Title: TAB1, TGF-beta-activated kinase 1 and MAP3K7-binding protein 1 in Homo sapiens (entries 1 to 256 of 513)

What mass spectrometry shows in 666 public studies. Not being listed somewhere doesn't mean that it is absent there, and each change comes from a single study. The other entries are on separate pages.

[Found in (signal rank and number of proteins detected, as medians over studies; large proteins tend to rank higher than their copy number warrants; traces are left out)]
SK-MEL-2 cells	rank 150 of 6600 (1 study)
blastocyst	rank 420 of 5800 (1 study)
myocardium	rank 1200 of 6000 (1 study)
myotubes	rank 1100 of 4800 (1 study)
HL-60 cells	rank 1200 of 5300 (3 studies)
D283 Med cells	rank 1600 of 9600 (1 study)
Flp-In 293 cells	rank 1700 of 7700 (1 study)
iPSC-derived neuronal cells	rank 1700 of 7600 (1 study)
osteoblasts	rank 1700 of 7100 (1 study)
luminal progenitor cells	rank 1600 of 5800 (1 study)
giant cell tumor of bone cells	rank 1800 of 7000 (1 study)
blood platelets	rank 1300 of 3700 (2 studies, 1100 to 1600)
head and neck squamous cell carcinoma tumor	rank 2100 of 9200 (1 study)
iPSC-derived dopaminergic neurons	rank 2100 of 8800 (1 study)
OMM2.5 cells	rank 1300 of 3400 (1 study)
KBM-7 cells	rank 2100 of 7500 (1 study)
SNU-C5 cells (Homo sapiens with Escherichia coli)	rank 2300 of 9100 (1 study)
JHOC-5 cells	rank 2000 of 6900 (2 studies, 1100 to 3000)
1321N1 cells	rank 2600 of 11000 (1 study)
SaOS-2 cells	rank 1800 of 5400 (2 studies)
SNU-C5 cells	rank 2200 of 8000 (1 study)
germinal vesicle oocytes	rank 1900 of 6000 (1 study)
osteosarcoma cells	rank 2100 of 7100 (1 study)
2-cell embryo	rank 2000 of 6100 (1 study)
HEK293T cells (Homo sapiens with Severe acute respiratory syndrome coronavirus 2)	rank 1900 of 5200 (1 study)
1BR3-hTERT cells	rank 2200 of 7400 (1 study)
K029A cells	rank 2100 of 6600 (1 study)
bone marrow mesenchymal stem cells	rank 2000 of 5500 (2 studies, 2000 to 2100)
hESC-derived organoids	rank 2300 of 7200 (1 study)
cardiac microtissues	rank 1500 of 2800 (1 study)
CD8+ CAR-T cells	rank 2200 of 6400 (1 study)
NT2-D1 cells	rank 1900 of 4800 (1 study)
COR-L24 cells	rank 2600 of 8500 (1 study)
cerebral organoids	rank 2300 of 6500 (6 studies, 1900 to 2800)
bone marrow reticulocytes	rank 1200 of 1700 (1 study)
prostate cancer cells	rank 2800 of 9600 (1 study)
medulla oblongata	rank 1600 of 2900 (1 study)
prefrontal cortex	rank 2700 of 8500 (1 study)
skin organoid epidermis	rank 2400 of 7100 (1 study)
SK-MEL-28 cells	rank 3000 of 11000 (1 study)
induced pluripotent stem cells	rank 2600 of 7800 (13 studies, middle half 2200 to 2900)
TIG-3 cells	rank 2400 of 6700 (1 study)
LM2 cells	rank 2500 of 7400 (1 study)
embryonic stem cells	rank 2600 of 8100 (4 studies, 2000 to 4700)
SNU-387 cells	rank 2300 of 6300 (2 studies, 1500 to 3200)
mesangial cells	rank 2400 of 6800 (1 study)
UM-UC-3 cells	rank 2100 of 5200 (1 study)
SCaBER cells	rank 2200 of 5400 (1 study)
U-87 MG cells	rank 2700 of 7900 (2 studies, 2600 to 2700)
iPSC-derived retinal pigment epithelium	rank 2600 of 7600 (1 study)
neural progenitor cells	rank 2600 of 7300 (3 studies, 2300 to 3100)
HEK293 cells	rank 2500 of 7000 (34 studies, middle half 2200 to 3200)
RC-K8 cells	rank 2700 of 7800 (1 study)
cortical organoids	rank 2100 of 4900 (3 studies, 2000 to 2900)
Ishikawa cells	rank 2500 of 6800 (1 study)
platelets	rank 1800 of 3500 (4 studies, 1800 to 1900)
brain	rank 2200 of 5100 (2 studies, 2000 to 2400)
TT cells	rank 2800 of 8100 (1 study)
skin fibroblasts	rank 2000 of 4100 (4 studies, 250 to 3400)
OCI-Ly1 cells	rank 2800 of 7900 (1 study)
GAMG cells	rank 2600 of 7000 (2 studies, 2500 to 2800)
kidney	rank 2500 of 6400 (1 study)
H9 embryonic stem cells	rank 2100 of 4600 (1 study)
lymphoma cell lines	rank 3000 of 9100 (1 study)
iPSC-derived cortical neurons	rank 2300 of 5500 (2 studies, 2200 to 2500)
skin	rank 2200 of 4700 (1 study)
TEX cells	rank 2600 of 6800 (1 study)
H1299 cells	rank 2700 of 7300 (3 studies, 2600 to 3300)
LS180 cells	rank 3300 of 11000 (1 study)
medulloblastoma tumor	rank 2900 of 8300 (1 study)
HUVEC-CS cells	rank 2500 of 5900 (1 study)
brain organoids (Homo sapiens with Oropouche virus)	rank 2300 of 5200 (1 study)
urothelial cells	rank 2800 of 7500 (1 study)
HCT-15 cells	rank 2500 of 5900 (2 studies, 2000 to 2900)
SEM cells	rank 2900 of 8100 (1 study)
neural stem cells	rank 3000 of 8400 (2 studies, 2400 to 3600)
mobilized peripheral blood CD34+ cells	rank 3000 of 8300 (1 study)
neutrophils	rank 2300 of 5000 (1 study)
SNU-423 cells	rank 2700 of 6600 (1 study)
SW1990 cells	rank 2800 of 7000 (1 study)
placenta barrier model	rank 2800 of 7000 (1 study)
A375R cells	rank 2500 of 5600 (1 study)
hTERT RPE-1 cells	rank 2900 of 7800 (2 studies, 2700 to 3100)
urothelial cells (Homo sapiens with BK polyomavirus)	rank 2900 of 7500 (1 study)
stem cell-derived cardiomyocyte aggregates	rank 2100 of 4000 (1 study)
HEK293T cells	rank 2500 of 5700 (36 studies, middle half 2000 to 3000)
LX-2 cells	rank 2800 of 7300 (2 studies, 2600 to 3100)
renal proximal tubular epithelial cells (Homo sapiens with BK polyomavirus)	rank 2900 of 7500 (1 study)
exocrine pancreas parenchyma	rank 2600 of 5900 (1 study)
stem cell-derived islets	rank 2300 of 4700 (1 study)
Flp-In T-REx 293 cells	rank 3100 of 8300 (1 study)
dermal fibroblasts	rank 2600 of 5800 (6 studies, 1900 to 3400)
medulloblastoma	rank 2900 of 7700 (2 studies, 2900 to 3000)
synovial membrane	rank 2800 of 7000 (1 study)
SUP-T1 cells	rank 1900 of 3100 (1 study)
peripheral blood mononuclear cells	rank 2600 of 6100 (4 studies, 2300 to 3800)
iPSC-derived midbrain dopaminergic neurons	rank 2800 of 6800 (2 studies, 2600 to 3000)
renal proximal tubular epithelial cells	rank 2900 of 7500 (1 study)
OCI cells	rank 1700 of 2600 (1 study)
trophectoderm-like cells	rank 3200 of 8600 (1 study)
iPSC-derived myoblasts	rank 2600 of 5700 (1 study)
iPSC-derived neural cells	rank 3100 of 8300 (1 study)
dental pulp stem cells	rank 2200 of 4400 (1 study)
sensorimotor cortex	rank 1900 of 3200 (1 study)
IMR-90 cells	rank 3000 of 7500 (1 study)
KG-1a cells	rank 2700 of 6000 (1 study)
middle temporal gyrus	rank 2000 of 3200 (1 study)
NCI-H1568 cells	rank 2900 of 7200 (1 study)
dermal microvascular endothelial cells	rank 2800 of 6700 (2 studies, 2300 to 3300)
kidney tubular epithelial cells	rank 3300 of 9200 (1 study)
monocytes	rank 2200 of 3900 (1 study)
NALM-6 cells	rank 3100 of 8100 (1 study)
mature monocyte-derived dendritic cells	rank 2200 of 3800 (1 study)
A431/CCKBR cells	rank 2100 of 3500 (1 study)
A549 cells (Homo sapiens with Simian adenovirus Y25 with Severe acute respiratory syndrome coronavirus 2)	rank 2800 of 6400 (1 study)
THP-1 cells	rank 2700 of 6100 (10 studies, middle half 2300 to 3000)
cancer-associated fibroblasts	rank 2900 of 6700 (2 studies, 2300 to 3500)
MDA-MB-468 cells	rank 2800 of 6200 (4 studies, 2200 to 3200)
choroid plexus organoids	rank 2800 of 6300 (1 study)
HEK293 Flp-In cells	rank 3200 of 8400 (1 study)
BJ-5ta cells	rank 2800 of 6400 (1 study)
endothelial colony forming cells	rank 3200 of 8300 (1 study)
cardiac organoids	rank 2600 of 5200 (2 studies, 2100 to 3100)
THP-1 macrophages (Homo sapiens with Vaccinia virus)	rank 3000 of 7200 (1 study)
K562 cells	rank 2800 of 6200 (20 studies, middle half 2200 to 3300)
CD34+ hematopoietic stem/progenitor cells	rank 3000 of 7000 (1 study)
UT-7 cells	rank 2700 of 5900 (1 study)
MD55A3 cells	rank 3100 of 7700 (1 study)
U2OS cells	rank 2900 of 6700 (12 studies, middle half 2500 to 3200)
OECM-1 cells	rank 2900 of 6700 (1 study)
HMy2.C1R cells	rank 3200 of 7700 (1 study)
HaCaT cells	rank 3300 of 8400 (3 studies, 3000 to 3900)
Ramos cells	rank 2900 of 6600 (3 studies, 2500 to 3000)
T-REx-293 cells	rank 3000 of 7100 (2 studies, 3000 to 3100)
H441 cells	rank 3200 of 7700 (2 studies, 2400 to 4000)
organotypic epidermis	rank 3000 of 6700 (1 study)
jejunal enteroids	rank 3000 of 6700 (1 study)
MOLT-4 cells	rank 2700 of 5600 (2 studies, 2600 to 2800)
pancreatic duct-like organoids	rank 2600 of 5000 (2 studies, 2000 to 3100)
trophoblast stem cells	rank 2400 of 4400 (1 study)
Kasumi-1 cells	rank 2600 of 5000 (2 studies, 1900 to 3300)
induced neurons	rank 3200 of 7600 (3 studies, 3200 to 4000)
glioblastoma cells	rank 3100 of 7200 (3 studies, 1900 to 3700)
NCI-H1650 cells	rank 2100 of 3300 (1 study)
GSC456 glioblastoma stem cells	rank 3100 of 7000 (1 study)
U-937 cells	rank 2800 of 5800 (5 studies, 2000 to 3800)
P12-ICHIKAWA cells	rank 2100 of 3300 (1 study)
T cells	rank 2400 of 4400 (3 studies, 1500 to 2600)
telencephalic organoids	rank 2800 of 5900 (1 study)
microglia	rank 3100 of 7200 (1 study)
dermal lymphatic endothelial cells	rank 2500 of 4600 (1 study)
lentoid bodies	rank 3400 of 8700 (1 study)
pancreatic stellate cells	rank 2400 of 4200 (1 study)
MRC-5 cells (Homo sapiens with Simian adenovirus Y25 with Severe acute respiratory syndrome coronavirus 2)	rank 2800 of 5900 (1 study)
iPSC-derived midbrain progenitor cells	rank 3000 of 6700 (1 study)
iPSC-derived astrocytes	rank 3100 of 6900 (3 studies, 2100 to 3100)
hematopoietic stem cells	rank 2200 of 3500 (1 study)
HPAC cells	rank 2900 of 6100 (1 study)
Hep3B2.1-7 cells	rank 3000 of 6600 (1 study)
SK-N-BE(2)-C cells	rank 2600 of 4700 (1 study)
ARPE-19 cells	rank 3400 of 8300 (1 study)
MRC-5 cells	rank 2900 of 5900 (1 study)
ALL-SIL cells	rank 2100 of 3300 (1 study)
OCI-AML2 cells	rank 2700 of 5200 (2 studies, 2200 to 3200)
MEG-01 cells	rank 3200 of 7300 (2 studies, 2800 to 3600)
U1 cells (Homo sapiens with Human immunodeficiency virus 1)	rank 3000 of 6400 (1 study)
leukemic stem/progenitor cells	rank 3300 of 7800 (1 study)
A375 cells	rank 2900 of 6100 (11 studies, middle half 2400 to 3300)
WM239A cells	rank 3200 of 7200 (1 study)
granulosa cells	rank 2700 of 5200 (2 studies, 2300 to 3100)
fibroblasts (Homo sapiens with human cytomegalovirus)	rank 3100 of 6600 (1 study)
A1847 cells	rank 2500 of 4400 (1 study)
PL-21 cells	rank 2900 of 5700 (1 study)
SKOV3-IP1 cells	rank 3000 of 6300 (1 study)
colon	rank 2600 of 4800 (1 study)
HAP1 cells	rank 3200 of 7100 (10 studies, middle half 2800 to 3600)
monocyte-derived mature dendritic cells (Homo sapiens with Human alphaherpesvirus 2)	rank 2400 of 3900 (1 study)
mature monocyte-derived dendritic cells (Homo sapiens with human herpesvirus 2)	rank 2400 of 3800 (1 study)
RKO cells	rank 3100 of 6500 (6 studies, 1100 to 4000)
induced hepatocytes	rank 2900 of 5900 (1 study)
double-positive cells	rank 2900 of 5800 (1 study)
cancer cell lines	rank 3200 of 6900 (2 studies, 2600 to 3800)
MCF10A cells	rank 3300 of 7300 (4 studies, 2800 to 4500)
EGI-1 cells	rank 2900 of 5800 (1 study)
CA1 region of hippocampus	rank 2800 of 5300 (1 study)
kidney tubulointerstitium	rank 3200 of 6800 (1 study)
A2780 cells	rank 3300 of 7300 (3 studies, 3000 to 3600)
temporal cortex	rank 2700 of 4800 (2 studies, 2300 to 3100)
293T cells (Homo sapiens with Severe acute respiratory syndrome coronavirus 2)	rank 3400 of 7600 (1 study)
293T cells	rank 3400 of 7600 (1 study)
OE33 cells	rank 2900 of 5500 (1 study)
SKM-1 cells	rank 3000 of 6000 (1 study)
HFFF-TERT fibroblasts (Homo sapiens with human cytomegalovirus)	rank 3000 of 5800 (1 study)
HFFF2 cells	rank 3200 of 6700 (1 study)
glioma stem cells	rank 3600 of 8500 (2 studies, 2800 to 4400)
KARPAS-45 cells	rank 2300 of 3400 (1 study)
SET-2 cells	rank 3000 of 5900 (1 study)
HaCaT cells (Homo sapiens with Human alphaherpesvirus 1)	rank 3200 of 6600 (1 study)
KG-1 cells	rank 3000 of 6000 (1 study)
aortic smooth muscle cells	rank 2800 of 5300 (1 study)
mammary epithelial and breast cancer cell lines	rank 2600 of 4300 (1 study)
soleus muscle	rank 2400 of 3600 (1 study)
KYSE-270 cells	rank 3600 of 8300 (1 study)
A-498 cells	rank 3400 of 7400 (1 study)
cholangiocytes	rank 3400 of 7500 (1 study)
OCI-AML5 cells	rank 3000 of 5900 (1 study)
lung	rank 3700 of 8800 (1 study)
pluripotent stem cells	rank 3000 of 5600 (1 study)
monocyte-derived macrophages	rank 3000 of 5800 (4 studies, 2900 to 4100)
pancreatic cancer cells	rank 3300 of 7000 (2 studies, 2800 to 3900)
HT-29 cells	rank 3600 of 8300 (4 studies, 3100 to 4100)
OVCAR-8 cells	rank 3200 of 6300 (2 studies, 3000 to 3300)
cultured breast cell line	rank 3300 of 6900 (1 study)
NCI-H1975 cells	rank 3500 of 7900 (1 study)
LUHMES cells	rank 2700 of 4700 (2 studies, 2200 to 3300)
A673 cells	rank 3100 of 5900 (2 studies, 2800 to 3300)
adrenal gland	rank 3300 of 6900 (2 studies, 2700 to 3900)
SW1463 cells	rank 3700 of 8600 (1 study)
stem cell-derived cerebral organoids	rank 3000 of 5600 (1 study)
SK-MEL-147 cells	rank 3600 of 8000 (1 study)
MOLM-13 cells	rank 3100 of 5800 (3 studies, 1400 to 3400)
mesenchymal stem cells	rank 3300 of 6900 (2 studies, 2400 to 4200)
left ventricle	rank 3200 of 6200 (3 studies, 2800 to 4100)
AC16 cells	rank 3200 of 6500 (2 studies, 2600 to 3900)
iPSC-derived cardiomyocytes	rank 3200 of 6400 (4 studies, 1100 to 4200)
HBEC3-KT cells	rank 2700 of 4600 (1 study)
LOUCY cells	rank 2400 of 3600 (1 study)
breast tumor	rank 2800 of 4900 (3 studies, 1700 to 4500)
GP2d cells	rank 3200 of 6200 (1 study)
neurons	rank 3100 of 5800 (1 study)
MV4-11 cells	rank 3400 of 7000 (4 studies, 3300 to 3800)
EOL-1 cells	rank 3100 of 5900 (1 study)
memory T cells	rank 3000 of 5500 (1 study)
monocyte-derived mature dendritic cells	rank 2500 of 3900 (1 study)
HCT116 cells	rank 3200 of 6300 (21 studies, middle half 2700 to 3600)
brain microvascular endothelial cells	rank 3100 of 5900 (2 studies, 2400 to 3800)
THP-1 macrophages	rank 2900 of 5200 (6 studies, 1800 to 3700)
SUM159PT cells	rank 3000 of 5600 (3 studies, 2200 to 3400)
pancreatic stroma	rank 3000 of 5300 (1 study)
iPSC-derived podocytes	rank 2400 of 3400 (1 study)
ChiPS4 cells	rank 2500 of 3900 (1 study)
iPSC-derived cardiomyocyte differentiation culture	rank 2700 of 4400 (1 study)
BeWo b30 cells	rank 2600 of 4000 (1 study)
A549-ACE2 cells (Homo sapiens with Severe acute respiratory syndrome coronavirus 2)	rank 3100 of 5700 (2 studies, 2700 to 3500)
HUVEC	rank 3500 of 7500 (4 studies, 3200 to 4900)
NB4 cells	rank 3200 of 6000 (1 study)
iPS cells	rank 2700 of 4300 (3 studies, 2300 to 3100)
Ewing sarcoma xenograft tumors (Homo sapiens with Mus musculus)	rank 3100 of 5600 (1 study)
pericytes	rank 3300 of 6500 (1 study)
U251 cells	rank 3000 of 5400 (3 studies, 2300 to 3100)
vertebra bone marrow	rank 3000 of 5400 (1 study)
Jurkat cells	rank 3400 of 6700 (12 studies, middle half 3100 to 3600)
iPSC-derived endothelial cells	rank 3400 of 6700 (1 study)
DLD-1 cells	rank 3900 of 8900 (3 studies, 2400 to 4400)
iPSC-derived cardioids	rank 2800 of 4600 (1 study)
HFFF-TERT fibroblasts	rank 3400 of 6900 (2 studies, 2700 to 4200)